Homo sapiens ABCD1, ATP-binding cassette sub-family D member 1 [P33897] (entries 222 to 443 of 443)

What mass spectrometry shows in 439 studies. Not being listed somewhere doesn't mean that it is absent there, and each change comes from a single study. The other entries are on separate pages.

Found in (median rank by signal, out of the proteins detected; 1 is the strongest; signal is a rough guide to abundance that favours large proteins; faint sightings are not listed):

* glioma stem cells  rank 4900 of 8500 (2 studies, 3700 to 6100)
* KYSE-270 cells  rank 4900 of 8300 (1 study)
* Hep3B2.1-7 cells  rank 4400 of 6600 (1 study)
* lentoid bodies  rank 5000 of 8700 (1 study)
* Calu-3 cells (Homo sapiens with Severe acute respiratory syndrome coronavirus 2)  rank 4700 of 7400 (3 studies, 3700 to 4800)
* MD55A3 cells  rank 4700 of 7700 (1 study)
* retinal pigment epithelium  rank 4600 of 7100 (1 study)
* dermal microvascular endothelial cells  rank 4400 of 6500 (1 study)
* organotypic epidermis  rank 4500 of 6700 (1 study)
* cerebral organoids  rank 4800 of 7800 (1 study)
* HUVEC  rank 5100 of 8500 (3 studies, 3500 to 5100)
* embryoid bodies  rank 4700 of 7200 (1 study)
* kidney tubulointerstitium  rank 4500 of 6800 (1 study)
* HEK293 cells  rank 4800 of 7500 (7 studies, 3100 to 5200)
* iPSC-derived retinal pigment epithelium  rank 4800 of 7600 (1 study)
* pancreatic neuroendocrine neoplasm  rank 4700 of 7000 (1 study)
* Caco-2 cells (Homo sapiens with Severe acute respiratory syndrome coronavirus 2)  rank 4800 of 7400 (1 study)
* brain endothelial cells  rank 5200 of 8500 (1 study)
* GSC456 glioblastoma stem cells  rank 4700 of 7000 (1 study)
* LS1034 cells  rank 5000 of 7900 (1 study)
* 1321N1 cells  rank 5900 of 11000 (1 study)
* HFFF-TERT fibroblasts (Homo sapiens with human cytomegalovirus)  rank 4900 of 7300 (1 study)
* induced neurons  rank 5000 of 7600 (3 studies, 3800 to 5300)
* A549 cells  rank 4900 of 7200 (3 studies, 2300 to 5500)
* gastric cancer cell lines  rank 4900 of 7500 (1 study)
* iPSC-derived astrocytes (Homo sapiens with JC polyomavirus)  rank 5000 of 7600 (1 study)
* synovial membrane  rank 4800 of 7000 (1 study)
* OVCAR-3 cells  rank 5400 of 8700 (2 studies, 4400 to 6400)
* IMR-90 cells  rank 5000 of 7500 (1 study)
* LS180 cells  rank 6100 of 11000 (1 study)
* medulloblastoma  rank 5300 of 8200 (1 study)
* MCF10A cells  rank 5400 of 8400 (2 studies, 4800 to 5900)
* NCI-H1975 cells  rank 5200 of 7900 (1 study)
* medulloblastoma tumor  rank 5400 of 8300 (1 study)
* leukemic stem/progenitor cells  rank 5200 of 7800 (1 study)
* iPSC-derived neuronal cells  rank 5200 of 7600 (1 study)
* Caco-2 cells  rank 5100 of 7400 (1 study)
* RC-K8 cells  rank 5300 of 7800 (1 study)
* U2OS cells  rank 5600 of 8700 (3 studies, 5300 to 6400)
* NALM-6 cells  rank 5400 of 8100 (1 study)
* iPSC-derived dopaminergic neurons  rank 5800 of 8800 (1 study)
* HCT116 cells  rank 5600 of 8300 (3 studies, 3000 to 7200)
* HT-1080 cells  rank 5700 of 8200 (1 study)
* trophectoderm-like cells  rank 6000 of 8600 (1 study)

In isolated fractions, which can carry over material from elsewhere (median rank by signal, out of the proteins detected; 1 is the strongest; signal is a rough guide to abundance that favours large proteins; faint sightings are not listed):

* SK-BR-3 cells, membranes  rank 240 of 2500 (1 study)
* glioblastoma cells, mitochondria-associated membranes  rank 700 of 7500 (1 study)
* adipocytes, mitochondria  rank 510 of 2000 (1 study)
* metastatic melanoma tissue, extracellular vesicles  rank 1000 of 6000 (1 study)
* K562 cells, mitochondria  rank 770 of 3100 (1 study)

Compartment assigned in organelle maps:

* peroxisome  U2OS cells, MRC-5 cells, fibroblasts, HEK293 cells, THP-1 cells, iNeurons, CFBE41o- cells

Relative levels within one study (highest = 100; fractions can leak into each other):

* biliary tract cancer cell lines 100, skin cancer cell lines 71, upper aerodigestive tract cancer cell lines 64, central nervous system cancer cell lines 57, down to bone cancer cell lines 27
* SK-BR-3 cells 100, HCC1569 cells 62, HCC70 cells 57, LCC2 cells 41, down to MCF7 cells 29
* SUM149PT cells 100, MDA-MB-157 cells 85, BT-20 cells 68, HCC1419 cells 50, down to CAL-51 cells 29
* HCC2157 cells 100, MDA-MB-453 cells 99, MDA-MB-468 cells 56, MDA-MB-231 cells 49, down to HCC1937 cells 36
* Kupffer cells 100, hepatocytes 76, hepatic stellate cells 61, liver sinusoidal endothelial cells 6
* foreskin fibroblasts 100, embryoid bodies 53, induced pluripotent stem cells 39
* RKO cells 100, HT-29 cells 40, induced pluripotent stem cells 29
* embryoid bodies 100, foreskin fibroblasts 78, embryonic stem cells 44
* foreskin fibroblasts 100, embryoid bodies 72, embryonic stem cells 45
* HL-60 cells 100, MV4-11 cells 73, U-937 cells 61, OCI-AML2 cells 58, down to NB4 cells 10
* G-361 cells 100, SK-MEL-3 cells 77, SK-MEL-1 cells 42, A375 cells 26, down to RPMI-7951 cells 9
* RCH-ACV cells 100, ALL-PO cells 92, COG-LL-355h cells 77, MHH-CALL-4 cells 76, down to A3 cells 26
* SU.86.86 cells 100, TT cells 45, KYSE-270 cells 35
* SK-BR-3 cells membranes 100
* iPSC-derived endothelial cells 100, HUVEC 63, induced pluripotent stem cells 7
* HepG2 cells 100, SNU-387 cells 99, HuH-6 cells 84, Huh7 cells 44, down to HuH-1 cells 1
* SK-MEL-2 cells 100, NCI-H1975 cells 16, MCF7 cells 11, NCI-H2030 cells 10, down to A431 cells 4
* PANC-1 cells 100, SW1990 cells 50, AsPC-1 cells 35, MIA PaCa-2 cells 20, down to HPAC cells 10
* HepG2 cells 100, SNU-387 cells 97, Huh-6 cells 84, Huh7 cells 44, down to HuH-1 cells 1
* astrocytes 100, GIN8 cells 61, GIN31 cells 30
* GIN8 cells membranes 100, astrocytes membranes 78
* NOMO-1 cells 100, K562 cells 53, MOLM-16 cells 37

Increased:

* human 1BR3-hTERT immortalized fibroblasts | 6 Gy irradiation (48 h) vs untreated, in PBRM1 knockout cells | 1.9x (n=2)
* human A431 epidermoid carcinoma cells | gefitinib (48 h) vs untreated, both with BCL6 siRNA | 1.3x (n=3)
* adrenal gland tissue from children | adrenocortical tumour vs normal adrenal tissue | 2.1x (n=32)
* human stem cell-derived lung alveolar type II epithelial cells | nsp15 K290A EndoU mutant vs wild-type SARS-CoV-2 (72 h) | 2x (n=3)
* human ASC/TERT1 adipose-derived mesenchymal stem cells carrying an empty vector | osteogenic induction for 14 days vs growth medium (day 0), mock control cells | 2.4x (n=3)
* human ASC/TERT1 adipose-derived mesenchymal stem cells carrying a control shRNA vector | osteogenic induction for 14 days vs growth medium (day 0), control shRNA cells | 3.3x (n=3)
* human Calu-3 lung adenocarcinoma cells | ancestral SARS-CoV-2 (7 days) vs not infected | 1.3x (n=3)
* human Calu-3 lung adenocarcinoma cells | alpha variant SARS-CoV-2 (7 days) vs not infected | 1.3x (n=3)
* human cerebral organoids derived from stem cells | day 25 vs day 0 of differentiation | 3.8x (n=4)
* human cerebral organoids derived from stem cells | day 43 vs day 0 of differentiation | 2.1x (n=4)
* cultured human cells | covalent PIN1 inhibitor CL41 vs DMSO | 1.6x (n=2)
* cultured human cells | covalent PIN1 inhibitor CL71 vs DMSO | 1.6x (n=2)
* adipocytes differentiated in culture from stromal vascular fraction cells of human subcutaneous adipose tissue | rosiglitazone vs solvent control | 2x (n=7)
* human DLD-1 colorectal cancer cells | WEHI-092 (10 µM, 6 h) vs DMSO | 1.6x (n=5)
* human DLD-1 colorectal adenocarcinoma cells | WEHI-092 (6 h) vs DMSO | 1.6x (n=5)
* embryoid bodies differentiated from human hi12 iPSCs vs human hi12 induced pluripotent stem cells | embryoid bodies vs iPSCs | 1.4x (n=3)
* embryoid bodies differentiated from human H9 embryonic stem cells vs human H9 embryonic stem cells | embryoid body differentiation vs undifferentiated stem cells | 2.3x (n=3)
* embryoid bodies differentiated from human HS980 embryonic stem cells vs human HS980 embryonic stem cells | embryoid body differentiation vs undifferentiated stem cells | 1.6x (n=3)
* laser-microdissected epithelial cells from human fallopian tube lesions and high-grade serous carcinoma | invasive carcinoma vs FOXJ1-negative epithelium | 1.6x (n=6)
* human gingival fibroblasts cultured in vitro | HSV-1 infection 36 h vs 0 h | 1.6x (n=3)
* human gingival fibroblasts cultured in vitro | HSV-1 infection 48 h vs 0 h | 1.6x (n=3)
* human gingival fibroblasts cultured in vitro | HSV-1 infection 72 h vs 0 h | 1.9x (n=3)
* patient-derived GNS166 glioma stem cells cultured as adherent neural stem cell cultures | 5 µM FRB44 vs untreated | 1.6x (n=4)
* patient-derived GNS166 glioma stem cells cultured as adherent neural stem cell cultures | 5 µM FRB56 vs untreated | 1.6x (n=4)
* human GSC456 glioblastoma stem cells | YRDC knockdown vs control knockdown, both in high threonine medium | 1.4x (n=4)
* human HAP1 cells | USP18 knockout vs wild type, both treated with IFN | quantified only in KO + IFN (n=3)
* human HAP1 cells | IFNα2a vs untreated, in USP18 knockout | quantified only in KO + IFN (n=3)
* human HCC827 lung adenocarcinoma cells | gefitinib-resistant HCC827/GR vs parental HCC827 | 2.6x (n=3)
* human HCCLM3 hepatocellular carcinoma cells | TGFB1 (10 ng/mL, 48 h) vs untreated | 1.5x (n=3)
* human HEK293 cells | ATP5F1B knockout vs wild type | 2.3x (n=3)
* human Hs578T breast cancer cells | CD44 siRNA knockdown vs control | 1.4x (n=3)
* human HT29 colorectal cancer cells | PHD2 and GSTP1 double knockout vs control | 2.8x (n=3)
* human hTERT RPE-1 retinal pigment epithelial cells | ionizing radiation-induced senescence vs proliferating cells | 3.5x (n=4)
* human Huh7 hepatoma cells | MERS-CoV infection (24 h) vs mock | 1.4x (n=3)
* NP-40-insoluble fraction of human IMR90 lung fibroblasts | replicative senescent vs proliferative | 1.7x (n=4)
* total lysate of human IMR90 lung fibroblasts | replicative senescent vs proliferative | 1.5x (n=4)
* proliferative early-passage human IMR90 lung fibroblasts | Inflachromene (5 days) vs untreated | 1.9x (n=3)
* proliferative early-passage human IMR90 lung fibroblasts | serum starvation (0.01% FBS, 1 day) vs complete medium | 2.4x (n=3)
* induced hepatocytes differentiated from human iPSCs in culture vs human induced pluripotent stem cells | induced hepatocytes vs iPSCs, both control | 5.7x (n=5)
* human hiPSC-derived Ngn2-induced neurons vs human hiPSCs | Ngn2-induced neurons (18 days) vs hiPSCs | 6.4x (n=2)
* H9 human embryonic stem cells differentiating into induced neurons by NGN2 induction | day 10 vs day 0 of neuronal differentiation | 1.5x (n=2)
* H9 human embryonic stem cells differentiating into induced neurons by NGN2 induction | day 12 vs day 0 of neuronal differentiation | 1.5x (n=2)
* day-12 induced neurons derived from human H9 embryonic stem cells | ATG12 knockout vs wild type | 1.5x (n=4)
* day-12 induced neurons derived from human H9 embryonic stem cells | FAM134A/B/C, TEX264 and CCPG1 quintuple knockout vs wild type | 1.3x (n=3)
* human H9 embryonic stem cell-derived induced neurons at day 20 of differentiation | ATG12 knockout vs wild type | 1.4x (n=4)
* human iPSC-derived cells carrying doxycycline-inducible NGN2, cultured feeder-free | day 7 of neuronal induction vs undifferentiated iPSCs | 2.3x (n=3)
* human iPSC-derived cells carrying doxycycline-inducible NGN2, cultured feeder-free | day 14 of neuronal induction vs undifferentiated iPSCs | 2.5x (n=3)
* human iPSC-derived cardiomyocytes | day 60 vs day 5 of maturation, cTnC D65A mutant | 9.2x (n=3)
* human iPSC-derived endothelial cells vs human induced pluripotent stem cells | iPSC-derived endothelial cells (day 21) vs undifferentiated iPSCs | 10x (n=3)
* human induced pluripotent stem cells differentiated into keratinocytes in culture | day 17 of differentiation vs day 0 | 3.1x (n=5)
* human KOLF2.1J iPSCs differentiated into neurons in culture | day 7 of neuronal differentiation vs undifferentiated iPSCs | 1.7x (n=5)
* human KOLF2.1J iPSCs differentiated into neurons in culture | day 10 of neuronal differentiation vs undifferentiated iPSCs | 1.8x (n=5)
* human KOLF2.1J iPSCs differentiated into neurons in culture | day 14 of neuronal differentiation vs undifferentiated iPSCs | 1.7x (n=5)
* human KOLF2.1J iPSCs differentiated into neurons in culture | day 21 of neuronal differentiation vs undifferentiated iPSCs | 1.7x (n=5)
* human KOLF2.1J iPSCs differentiated into neurons in culture | day 28 of neuronal differentiation vs undifferentiated iPSCs | 1.6x (n=5)
* human iPSC-derived (KOLF2.1J) neurons differentiated for 21 days | H1N1 (MOI 5, 5 days) vs mock infection | 1.7x (n=3)
* human Ff-I01 iPSCs differentiated into hepatocyte-like cells in 2D culture | day 4 of differentiation vs day 0 iPSCs | 4.6x (n=2)
* human Ff-I01 iPSCs differentiated into hepatocyte-like cells in 2D culture | day 7 of differentiation vs day 0 iPSCs | 3.8x (n=3)
* human Ff-I01 iPSCs differentiated into hepatocyte-like cells in 2D culture | day 9 of differentiation vs day 0 iPSCs | 2x (n=3)
* human Ff-I01 iPSCs differentiated into hepatocyte-like cells in 2D culture | day 11 of differentiation vs day 0 iPSCs | 2.4x (n=3); this study has 3 more such comparisons
* human jejunal enteroids derived from adult stem cells | apical-out suspension culture vs Matrigel culture, both in differentiation medium for 6 days | 1.8x (n=4)
* human K029A melanoma cells | pitavastatin (24 h) vs DMSO, in BRAF-inhibitor resistant cells | 1.5x (n=3)
* chronically BRAF-inhibitor adapted human K029A melanoma cells | pitavastatin (24 h) vs DMSO, in LacZ-expressing cells | 1.4x (n=3)
* human K562 cells stably transduced with a lentiviral vector | LIN28A overexpression vs empty vector | 1.4x (n=3)
* immortalized human KM155C25 skeletal muscle satellite cells | differentiation day 1 (24 h) vs proliferating myoblasts (day -1) | 1.3x (n=3)
* immortalized human KM155C25 skeletal muscle satellite cells | differentiation day 2 (48 h) vs proliferating myoblasts (day -1) | 1.5x (n=3)
* immortalized human KM155C25 skeletal muscle satellite cells | differentiation day 3 (72 h) vs proliferating myoblasts (day -1) | 1.8x (n=3)
* immortalized human KM155C25 skeletal muscle satellite cells | differentiation day 4 (96 h) vs proliferating myoblasts (day -1) | 2.3x (n=3)
* liver tissue from patients with hepatocellular carcinoma | hepatocellular carcinoma tumor vs adjacent non-tumor tissue | 2.7x (n=124)
* formalin-fixed paraffin-embedded liver tissue from patients with hepatocellular carcinoma | lymphocyte-rich hepatocellular carcinoma vs adjacent normal tissue | 2.2x (n=13)
* immune cell-depleted cell pellets (tumor, hepatocyte and stromal cells) from liver tissue of patients with hepatocellular carcinoma | hepatocellular carcinoma tumor vs adjacent non-tumorous liver | 4.4x (n=29)
* human LNCaP prostate cancer cells vs human RWPE-1 benign prostate epithelial cells | LNCaP prostate cancer cells vs benign RWPE-1 cells, both in MEM | 5.5x (n=3)
* monocyte-derived myeloid cells from healthy human blood donors vs monocytes from healthy human blood donors | M1 macrophages vs monocytes | 3.7x (n=3)
* monocyte-derived myeloid cells from healthy human blood donors vs monocytes from healthy human blood donors | M2 macrophages vs monocytes | 3x (n=3)
* human MCF10A cells | TGF-β1 (10 days) vs untreated | 1.4x (n=2)
* human MCF-7 breast cancer cells | FGF4 (24 h) vs control | 1.6x (n=3)
* human MDA-MB-231 breast cancer cells | CD44 siRNA knockdown vs control | 1.4x (n=3)
* human MDA-MB-231 breast cancer cells | palbociclib (7 days) vs DMSO, in serum-containing medium | 3x (n=2)
* human MDA-MB-231 breast cancer cells | palbociclib (7 days) vs DMSO, serum-free medium for the last 24 h | 2.6x (n=3)
* human MOLM-14 acute myeloid leukemia cells | 100 nM crenolanib vs DMSO control | 1.6x (n=3)
* in vitro polarized macrophages derived from blood monocytes of healthy donors | M1 polarization (LPS + IFN-gamma) vs M2 polarization (IL-4 + IL-13) | 1.8x (n=3)
* monocyte-derived myeloid cells from healthy human blood donors | CAF-induced MDSC vs immature dendritic cells | 2x (n=3)
* human OCI-Ly18 diffuse large B cell lymphoma cells | EZH2 inhibitor vs DMSO | 1.9x (n=4)
* human OCI-Ly18 diffuse large B cell lymphoma cells | DOT1L inhibitor plus EZH2 inhibitor vs DMSO | 2.8x (n=4)
* human PaTu-8902 pancreatic cancer cells | 500 nM brequinar (7 days) vs DMSO | 1.7x (n=3)
* human PaTu-8902 pancreatic cancer cells | 5 uM brequinar (7 days) vs DMSO | 1.4x (n=3)
* human PaTu-8988T pancreatic cancer cells | 5 uM brequinar (24 h) vs DMSO | 1.9x (n=3)
* human PC3 prostate cancer cells vs human RWPE-1 benign prostate epithelial cells | PC3 prostate cancer cells vs benign RWPE-1 cells, both in MEM | 6.3x (n=3)
* human RWPE-1 benign prostate epithelial cells | KSFM vs MEM culture medium in RWPE-1 cells | 5.7x (n=3)
* human SEM B-cell acute lymphoblastic leukemia cells carrying an auxin-inducible degron on CTCF | CTCF degradation by IAA (24 h) vs untreated | 1.3x (n=3)
* human SEM B-cell acute lymphoblastic leukemia cells carrying an auxin-inducible degron on CTCF | CTCF degradation by IAA (48 h) vs untreated | 1.8x (n=3)
* human SH-SY5Y neuroblastoma cells | retinoic acid in 10% FBS for 6 days vs undifferentiated | 2.6x (n=3)
* human SKOV3-IP1 ovarian cancer cells | 500 nM decitabine vs untreated | 1.8x (n=3)
* human SUM159 breast cancer cells | MZ1-resistant vs parental | 3.8x (n=4)
* human SW620 colorectal adenocarcinoma cells vs human SW480 colorectal adenocarcinoma cells | SW620 vs SW480 cells | 1.4x (n=3)
* PMA-differentiated human THP-1 macrophages vs human THP-1 cells | PMA-differentiated M0 macrophages vs undifferentiated THP-1 monocytes | 4.6x (n=3)
* human naive pluripotent stem cells differentiated in 2D culture toward trophectoderm | 2% DMSO vs N2B27 medium without DMSO | 3.6x
* human U251 glioblastoma cells under continuous temozolomide treatment | temozolomide for 6 days vs untreated | 1.9x (n=5)
* human U251 glioblastoma cells under continuous temozolomide treatment | temozolomide for 10 days vs untreated | 1.8x (n=5)
* tissue-engineered human veins | reconditioning with whole blood vs decellularized | 1.4x (n=15)
* human WI-38 fibroblast cells | aging vs control | 2.2x

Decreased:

* human A375 melanoma cells | CR-1-31-B (10 nM, 36 h) vs DMSO | 1.9x (n=4)
* BRAF-inhibitor-resistant human A375R melanoma cells selected with PLX4032 | CR-1-31-B (10 nM, 36 h) vs DMSO | 1.5x (n=4)
* primary B cells isolated from human peripheral blood and cultured | EBV infection (2 days) vs uninfected | 1.7x (n=3)
* primary B cells isolated from human peripheral blood and cultured | EBV infection (4 days) vs uninfected | 2.5x (n=3)
* primary B cells isolated from human peripheral blood and cultured | EBV infection (7 days) vs uninfected | 2.4x (n=3)
* human C3A hepatocellular carcinoma cells | 3D culture vs 2D culture | 1.5x (n=3)
* cultured human cells | FBL knockdown vs scrambled control, 96 h | 1.3x (n=3)
* human HCT116 colorectal cancer cells | BRG1 knockout after 8 months vs early time point | 2.2x (n=2)
* human HEK293T cells | chronic heat stress 39 °C for 4 days vs 37 °C, Hsp90α knockout | 1.9x (n=3)
* human Hep3B hepatoma cells with endogenous PNPLA3 (HiBiT-tagged) | PNPLA3-I148M vs wild-type PNPLA3 | 1.5x (n=8)
* ileal biopsies from patients with Crohn's disease | ulcer edge vs paired non-involved tissue | 1.9x (n=8)
* H9 human embryonic stem cells differentiating into induced neurons by NGN2 induction | day 2 vs day 0 of neuronal differentiation | 1.3x (n=2)
* human induced pluripotent stem cells 201B7 vs human dermal fibroblasts HDF1388 in culture | iPSC 201B7 vs parental dermal fibroblasts | 5.4x (n=3)
* human induced pluripotent stem cells differentiated into keratinocytes in culture | passage 0 vs day 17 of differentiation | 1.7x (n=5)
* human K029A melanoma cells | chronic BRAF-inhibitor resistant vs parental, both DMSO-treated | 9.6x (n=3)
* human MCF7 breast cancer cells | STARD7 shRNA knockdown vs control shRNA | 2x (n=3)
* human OMM2.5 uveal melanoma cells expressing Cas9 with a doxycycline-inducible CDS2 sgRNA | doxycycline-induced CDS2 knockout vs DMSO vehicle | 1.6x (n=3)
* pancreatic cells differentiated in vitro from human embryonic stem cell line HUES8 | day 59 duct-like organoids vs day 13 pancreatic progenitors | 2x (n=3)
* human PC-3 prostate cancer cells | long-term zinc treatment vs untreated | 2.4x (n=3)
* in vitro differentiated human SGBS adipocytes | 10 µM TBBPA vs DMSO (8 days) | 1.9x (n=4)
* in vitro differentiated human SGBS adipocytes | 10 µM TCBPA vs DMSO (8 days) | 1.9x (n=4)
* human U251 glioblastoma cells | 10 µM ALGERNON (72 h) vs untreated | 1.9x (n=3)

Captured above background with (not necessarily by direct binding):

* anti-HA pull-downs from human A375 melanoma cells | HA-EDEM2 pull-down vs empty vector pull-down | 11x (n=3)
* neutravidin pull-downs of clicked probe-labeled proteins from human epithelial cancer cells | x-alk-IAA probe with UV vs DMSO vehicle | quantified only in x-alk-IAA UV (n=4)
* neutravidin pull-downs of clicked probe-labeled proteins from human epithelial cancer cells | x-alk-IAA probe with UV vs without UV | quantified only in x-alk-IAA UV (n=4)
* anti-FLAG pull-downs from mitochondria of human HEK293T cells | TOMM22-FLAG pull-down vs empty vector pull-down | quantified only in TOMM22-FLAG (n=4)
* anti-FLAG pull-downs from mitochondria of human HEK293T cells | TOMM22-FLAG pull-down vs empty vector pull-down, both after tBu-PhoX crosslinking | quantified only in TOMM22-FLAG crosslinked (n=5)
* streptavidin pull-downs from ER membrane fractions of human HEK293T cells treated with oleic acid | TurboID-TMEM120A vs TurboID-NES | 4.3x (n=3)
* anti-GFP pull-downs from human HEK293T cells transfected with GFP constructs | BBS6-GFP pull-down vs GFP alone | quantified only in BBS6 bait (n=4)
* GFP-Trap pull-downs from lentivirally transduced human HUVECs | mEGFP-SEC22B pull-down vs mEGFP alone pull-down | quantified only in SEC22B-GFP (n=3)
* anti-FLAG pull-downs from human MDA-MB-231 cells | Flag-UBL3 pull-down vs Flag empty vector | quantified only in Flag-UBL3 (n=3)
* streptavidin pull-downs from human cells with doxycycline-induced NRAS Q61R expression after 14 days of senescence induction | 673A-Ald probe pull-down vs DMSO no-probe control | 2.5x (n=4)
* streptavidin-enriched proteins from human SJSA-1 cells photo-crosslinked with clickable probes | probe 2 vs Navtemadlin alone without probe | quantified only in Probe 2 (n=4)
* biotin-azide Neutravidin pull-downs of photo-crosslinked probe-labelled proteins from human SJSA-1 cells | OB-b3 probe (1 µM) vs null probe (20 µM) | quantified only in OB-b3 probe (n=4)
* streptavidin-type (NeutrAvidin) enrichment of probe-labelled proteins from human SJSA-1 cells | OB-b3 probe vs parent compound OB-b alone | quantified only in probe (n=4)

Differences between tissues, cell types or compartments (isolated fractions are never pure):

* Homo sapiens | primary adipocytes vs stromal vascular fraction | 1.9x higher (n=7)
* Homo sapiens | blood outgrowth endothelial cells vs umbilical vein endothelial cells, both untreated | 1.7x higher (n=3)
* Homo sapiens CD4+ T cells | membrane/organelle fraction vs cytosol, resting cells | 3.1x higher (n=3)
* Homo sapiens | fibroblasts vs iPSCs | 2.6x higher (n=3)
* Homo sapiens | foreskin fibroblasts vs H9 embryonic stem cells | 1.8x higher (n=3)
* Homo sapiens | foreskin fibroblasts vs HS980 embryonic stem cells | 2.2x higher (n=3)
* Homo sapiens foreskin fibroblasts | nuclear vs cytoplasmic fraction, mock-infected | 3.4x higher (n=3)
* Homo sapiens | HepG2 cells vs PH5CH hepatocytes | 6.6x higher (n=3)
* Homo sapiens | HUVECs vs iPSCs | 6.4x higher (n=3)
* Homo sapiens | liver sinusoidal endothelial cells vs hepatocytes | 12x lower (n=3)
* Homo sapiens | RKO cells vs iPSCs | 3.4x higher (n=3)
* Homo sapiens | fibroblast-like synoviocytes vs mesenchymal stromal cells | 1.6x lower (n=5)
* Homo sapiens | whole adipose tissue vs stromal vascular fraction | 1.6x higher (n=7)

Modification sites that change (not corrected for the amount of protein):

* S453 phosphorylation (P33897): human PANC-1 pancreatic carcinoma cells | vvDD-IL2 vaccinia virus infection vs mock | 2.4x higher (n=4)